AKAP8 (A-kinase anchor protein 8), Homo sapiens [O43823] (entries 1 to 205 of 615)

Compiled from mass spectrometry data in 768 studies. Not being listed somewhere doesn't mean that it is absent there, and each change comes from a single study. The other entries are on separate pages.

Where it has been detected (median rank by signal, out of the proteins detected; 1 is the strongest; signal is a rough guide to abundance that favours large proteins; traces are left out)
* small airway  #360 of 2600 (1 study)
* cultured breast cell line  #860 of 6900 (1 study)
* THP-1 macrophages (Homo sapiens with Vaccinia virus)  #880 of 7200 (1 study)
* OCI-Ly1 cells  #1100 of 7900 (1 study)
* MD55A3 cells  #1100 of 7700 (1 study)
* JJN-3 cells  #1200 of 8400 (1 study)
* fibroblasts (Homo sapiens with Human betaherpesvirus 5)  #1100 of 6900 (1 study)
* KBM-7 cells  #1200 of 7500 (1 study)
* B cells  #930 of 4400 (2 studies, 740 to 1100)
* SNU-C5 cells (Homo sapiens with Escherichia coli)  #1400 of 9100 (1 study)
* SNU-C5 cells  #1300 of 8000 (1 study)
* K029A cells  #1200 of 6600 (1 study)
* naive pluripotent stem cells  #980 of 4300 (1 study)
* 1321N1 cells  #1600 of 11000 (1 study)
* LM2 cells  #1300 of 7400 (1 study)
* Ishikawa cells  #1300 of 6800 (1 study)
* CD4+ CAR-T cells  #1100 of 5100 (1 study)
* OMM2.3 cells  #920 of 3300 (1 study)
* NCI-H929 cells  #1500 of 8500 (1 study)
* 451Lu cells  #1100 of 4000 (1 study)
* NALM-6 cells  #1500 of 8100 (1 study)
* fibroblasts  #1400 of 7300 (3 studies, 1200 to 2200)
* ovarian clear cell carcinoma cells  #1300 of 6100 (1 study)
* fibroblasts (Homo sapiens with Murine respirovirus)  #1400 of 7300 (1 study)
* KYSE-270 cells  #1600 of 8300 (1 study)
* OCI-AML5 cells  #1400 of 5900 (1 study)
* iPSC-derived neural cells  #1600 of 8300 (1 study)
* embryoid bodies  #1500 of 7200 (1 study)
* 1BR3-hTERT cells  #1500 of 7400 (1 study)
* HaCaT cells (Homo sapiens with Human alphaherpesvirus 1)  #1400 of 5800 (1 study)
* SK-MEL-28 cells  #1900 of 11000 (1 study)
* U937 cells  #1400 of 5400 (6 studies, 1300 to 2000)
* colon cancer cells  #1500 of 6100 (1 study)
* Flp-In T-REx 293 cells  #1700 of 8300 (1 study)
* KM12 cells  #1400 of 5500 (2 studies, 1000 to 1800)
* Hep3B2.1-7 cells  #1600 of 6600 (1 study)
* Panc 10.05 cells  #1500 of 5500 (1 study)
* A431 cells  #1800 of 8000 (2 studies, 1100 to 2400)
* WM-266-4 cells  #1000 of 2500 (1 study)
* SK-MEL-147 cells  #1800 of 8000 (1 study)
* Merkel cell carcinoma xenograft tumor (Homo sapiens with Mus musculus)  #2100 of 11000 (1 study)
* trophectoderm-like cells  #1900 of 8600 (1 study)
* OE33 cells  #1500 of 5500 (1 study)
* KG-1a cells  #1600 of 6000 (1 study)
* RPMI-8226 cells  #1600 of 6200 (2 studies, 930 to 2400)
* TIG-3 cells  #1700 of 6700 (1 study)
* embryonic stem cells  #1800 of 7200 (5 studies, 1300 to 3800)
* TEX cells  #1700 of 6800 (1 study)
* LS180 cells  #2200 of 11000 (1 study)
* PLB-985 cells  #1600 of 5900 (1 study)
* KMS-34 cells  #1500 of 4700 (1 study)
* SK-MEL-239 cells  #1500 of 4700 (1 study)
* mammary xenograft tumor (Homo sapiens with Mus musculus)  #1900 of 8100 (1 study)
* NCI-H1975 cells  #1900 of 7900 (1 study)
* MOLT-4 cells  #1600 of 5600 (2 studies, 1100 to 2100)
* iPSC-derived cardioids  #1500 of 4600 (1 study)
* prostate tumor orthograft (Homo sapiens with Mus musculus)  #1200 of 3000 (1 study)
* A549 cells (Homo sapiens with Simian adenovirus Y25 with Severe acute respiratory syndrome coronavirus 2)  #1700 of 6400 (1 study)
* N/TERT-1 keratinocytes  #1800 of 6900 (1 study)
* Huh7 xenograft tumor (Homo sapiens with Mus musculus)  #1500 of 4400 (1 study)
* peripheral blood AML blasts  #1600 of 5500 (1 study)
* proximal tubular epithelial cells  #1800 of 6400 (1 study)
* EBC-1 cells  #1600 of 5000 (2 studies, 970 to 2200)
* RC-K8 cells  #2000 of 7800 (1 study)
* CD34+ hematopoietic stem/progenitor cells  #1900 of 7000 (1 study)
* HFFF-TERT fibroblasts (Homo sapiens with Human betaherpesvirus 5)  #1900 of 7000 (2 studies, 1200 to 2600)
* OCI-AML2 cells  #1600 of 5200 (2 studies)
* iPSC-derived neuronal cells  #2000 of 7600 (1 study)
* QBI-293 cells  #1900 of 7000 (1 study)
* CD4+ T cells  #2000 of 7700 (2 studies, 1900 to 2100)
* UT-7 cells  #1800 of 5900 (1 study)
* double-positive cells  #1800 of 5800 (1 study)
* neural progenitor cells  #1900 of 6500 (4 studies, 1500 to 2500)
* BT-20 cells  #2100 of 8100 (1 study)
* Calu-3 cells  #2000 of 7400 (2 studies, 1800 to 2200)
* SW48 cells  #1300 of 3400 (1 study)
* SW620 cells  #1900 of 6700 (4 studies, 1100 to 3200)
* MO3.13 cells  #1100 of 2400 (2 studies, 820 to 1500)
* MV4-11 cells  #1900 of 6300 (6 studies, 1100 to 3500)
* Mono-Mac-6 cells  #1800 of 6000 (1 study)
* pericytes (Homo sapiens with Severe acute respiratory syndrome coronavirus 2)  #1900 of 6500 (1 study)
* NCI-H292 cells  #1800 of 6000 (1 study)
* gastric cancer cell lines  #2000 of 7500 (1 study)
* neuroblastoma cells  #1500 of 3800 (1 study)
* LS174T cells  #1700 of 4700 (2 studies, 1400 to 2000)
* LM3 cells  #1700 of 5300 (1 study)
* PSN1 cells  #2300 of 8900 (1 study)
* A549 cells (Homo sapiens with Human adenovirus C serotype 5)  #1800 of 5600 (1 study)
* BLM cells  #2100 of 7700 (1 study)
* OVCAR-8 cells  #1900 of 6300 (2 studies, 1400 to 2500)
* DAOY cells  #2000 of 7000 (1 study)
* lung microvascular endothelial cells  #1700 of 4600 (1 study)
* RKO cells  #1900 of 5900 (7 studies, 1400 to 2200)
* neurons  #1900 of 5800 (1 study)
* SW1990 cells  #2100 of 7000 (1 study)
* RH36 cells  #1600 of 4300 (1 study)
* ERα-CALUX cells  #1700 of 4700 (1 study)
* PL-21 cells  #1900 of 5700 (1 study)
* fibroblasts (Homo sapiens with human cytomegalovirus)  #2000 of 6600 (1 study)
* MDA-MB-468 cells  #2000 of 6200 (4 studies, 1600 to 2700)
* A375R cells  #1900 of 5600 (1 study)
* THP-1 cells  #1900 of 6000 (11 studies, middle half 1700 to 2400)
* SET-2 cells  #1900 of 5900 (1 study)
* HL-60 cells  #1900 of 5700 (3 studies, 1400 to 2100)
* MM.1S cells  #1900 of 5900 (7 studies, 1000 to 3300)
* THP-1 cells (Homo sapiens with Semliki Forest virus)  #1800 of 4900 (1 study)
* SNU-423 cells  #2000 of 6600 (1 study)
* Huh7 cells  #2200 of 7400 (9 studies, middle half 1900 to 2900)
* MEL202 R625G-DEG cells  #2300 of 7900 (1 study)
* pericytes (Homo sapiens with Human immunodeficiency virus 1 with Severe acute respiratory syndrome coronavirus 2)  #2100 of 6500 (1 study)
* HaCaT cells  #2200 of 7100 (4 studies, 1400 to 4000)
* NB4 cells  #2000 of 6000 (1 study)
* KG-1 cells  #2000 of 6000 (1 study)
* BeWo b30 cells  #1600 of 4000 (1 study)
* THP-1 macrophages  #1900 of 5500 (6 studies, 890 to 3600)
* HEL92.1.7 cells  #2000 of 5800 (1 study)
* NT2 cells  #2000 of 6100 (2 studies, 990 to 3100)
* MEG-01 cells  #2200 of 7300 (2 studies, 2100 to 2300)
* Kasumi-1 cells  #1700 of 4500 (3 studies, 1200 to 2000)
* Ewing sarcoma cells  #2200 of 7300 (1 study)
* T-ALL cells  #2200 of 7500 (1 study)
* HEL cells  #1900 of 5500 (1 study)
* Huh7 cells (Homo sapiens with SARS coronavirus)  #2100 of 6500 (1 study)
* HEK293T cells (Homo sapiens with Severe acute respiratory syndrome coronavirus 2)  #1900 of 5200 (1 study)
* U1 cells (Homo sapiens with Human immunodeficiency virus 1)  #2100 of 6400 (1 study)
* HCT116 cells  #1900 of 5400 (30 studies, middle half 1700 to 2300)
* SaOS-2 cells  #1900 of 5400 (2 studies, 1300 to 2500)
* hTERT RPE-1 cells  #2200 of 7100 (3 studies, 2200 to 4300)
* SK-OV-3 cells  #1400 of 2800 (2 studies, 1000 to 1800)
* AML cells  #2100 of 6000 (3 studies, 1400 to 2500)
* SIG-M5 cells  #2000 of 5800 (1 study)
* AMO-1 cells  #1700 of 3900 (2 studies, 1600 to 1700)
* LP-1 cells  #2400 of 8100 (1 study)
* SD-1 cells  #2000 of 5700 (1 study)
* lymphoma cell lines  #2600 of 9100 (1 study)
* HEK293 cells  #2200 of 6700 (38 studies, middle half 2000 to 2900)
* BT-549 cells  #2200 of 7000 (3 studies, 2100 to 2800)
* HCCLM3 cells  #2100 of 5800 (1 study)
* Calu-3 cells (Homo sapiens with Severe acute respiratory syndrome coronavirus 2)  #2300 of 7400 (3 studies, 2000 to 2900)
* urothelial cells (Homo sapiens with BK polyomavirus)  #2300 of 7500 (1 study)
* SKM-1 cells  #2100 of 6000 (1 study)
* MCF-7 cells  #2200 of 6400 (20 studies, middle half 1700 to 2900)
* HCT-15 cells  #2100 of 5900 (2 studies, 830 to 3300)
* Huh7 cells (Homo sapiens with MERS coronavirus)  #2200 of 6900 (1 study)
* hESC-derived organoids  #2300 of 7200 (1 study)
* SCaBER cells  #2000 of 5400 (1 study)
* SK-BR-3 cells  #2000 of 5600 (3 studies, 2000 to 2100)
* imBMEP-A cells  #1600 of 3500 (1 study)
* colorectal cancer organoids  #2200 of 6200 (3 studies, 430 to 2700)
* Jurkat cells  #2200 of 6500 (14 studies, middle half 2000 to 3200)
* 293T cells (Homo sapiens with Severe acute respiratory syndrome coronavirus 2)  #2400 of 7600 (1 study)
* mesenchymal stem cells  #2300 of 6900 (2 studies, 2100 to 2500)
* 293T cells  #2400 of 7600 (1 study)
* SW480 and SW620 cells  #1700 of 3700 (1 study)
* Huh7 cells (Homo sapiens with Severe acute respiratory syndrome coronavirus 2)  #2100 of 5900 (2 studies, 2100 to 2200)
* urothelial cells  #2400 of 7500 (1 study)
* hematopoietic stem cells  #1600 of 3500 (1 study)
* KM12L4a cells  #2100 of 5600 (1 study)
* EOL-1 cells  #2100 of 5900 (1 study)
* renal proximal tubular epithelial cells (Homo sapiens with BK polyomavirus)  #2400 of 7500 (1 study)
* HLE-B3 cells  #1900 of 4600 (1 study)
* RPE1 cells  #1900 of 4600 (3 studies, 1500 to 2900)
* renal proximal tubular epithelial cells  #2400 of 7500 (1 study)
* HMC3 cells  #2500 of 8100 (2 studies, 2400 to 2700)
* SW480 cells  #2400 of 6900 (7 studies, 1100 to 4200)
* Burkitt lymphoma tumor  #2000 of 4900 (1 study)
* SK-N-BE(2) cells (Homo sapiens with Human alphaherpesvirus 3)  #2100 of 5600 (1 study)
* retinal pigment epithelium  #2400 of 7100 (1 study)
* PC-3 cells  #2400 of 7200 (6 studies, 2000 to 4300)
* low-grade serous ovarian carcinoma cell lines  #2100 of 5500 (1 study)
* cancer cell lines  #2400 of 6900 (2 studies, 2000 to 2800)
* UM-UC-3 cells  #1900 of 4100 (2 studies, 1600 to 2200)
* MM6 cells  #2200 of 5900 (1 study)
* A375 cells  #2200 of 6000 (13 studies, middle half 2000 to 2700)
* HPAC cells  #2300 of 6100 (1 study)
* HEK293T cells  #2300 of 6200 (29 studies, middle half 1600 to 2900)
* NCI-H660 cells  #2800 of 9500 (1 study)
* SCC13 cells  #1900 of 4400 (1 study)
* KCNR cells  #2700 of 8700 (1 study)
* breast cell lines  #1400 of 2300 (1 study)
* cultured cancer cells  #2700 of 8300 (1 study)
* naive B cells  #1700 of 3300 (2 studies, 1200 to 2200)
* MDA-MB-231-LM2 cells  #2200 of 5600 (1 study)
* OCI-AML3 cells  #1900 of 4300 (3 studies, 1000 to 2200)
* monocytes  #1600 of 3100 (2 studies, 1400 to 1800)
* MOLM-13 cells  #2600 of 7600 (2 studies, 2100 to 3000)
* U2OS cells  #2400 of 6500 (14 studies, middle half 1800 to 3000)
* SF188 cells  #1600 of 2800 (1 study)
* LN-18 cells  #1400 of 2300 (1 study)
* bone marrow plasma cells  #2000 of 4400 (2 studies, 1900 to 2100)
* ME-1 cells  #2300 of 5800 (1 study)
* MRC-5 cells (Homo sapiens with Simian adenovirus Y25 with Severe acute respiratory syndrome coronavirus 2)  #2300 of 5900 (1 study)
* T-REx-293 cells  #2500 of 7100 (2 studies, 2500 to 2600)
* H4 cells  #2200 of 5100 (1 study)
* iPSC-derived astrocytes (Homo sapiens with JC polyomavirus)  #2600 of 7600 (1 study)
* acute myeloid leukemia cells  #2000 of 4300 (1 study)
* MCF7 and T47D cells  #2600 of 7400 (1 study)
* BE(2)-C cells  #2200 of 5400 (2 studies, 1800 to 2600)
* telencephalic organoids  #2300 of 5900 (1 study)
* SU.86.86 cells  #2700 of 7900 (1 study)
* SeAx cells  #1800 of 3500 (1 study)
* lentoid bodies  #2800 of 8700 (1 study)
* osteosarcoma cells  #2600 of 7100 (1 study)
* HBLAK cells  #1500 of 2400 (1 study)
* induced pluripotent stem cells  #2700 of 7800 (13 studies, middle half 1900 to 3100)